## nduo-4 (NADH-ubiquinone oxidoreductase chain 4) in Caenorhabditis elegans

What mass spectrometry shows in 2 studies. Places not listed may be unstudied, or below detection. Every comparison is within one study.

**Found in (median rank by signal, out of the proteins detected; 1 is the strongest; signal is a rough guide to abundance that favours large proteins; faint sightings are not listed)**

- whole animal  rank 2300 of 6000 (1 study)
- dauer larva  rank 1700 of 3100 (1 study)
- larva  rank 1900 of 3300 (1 study)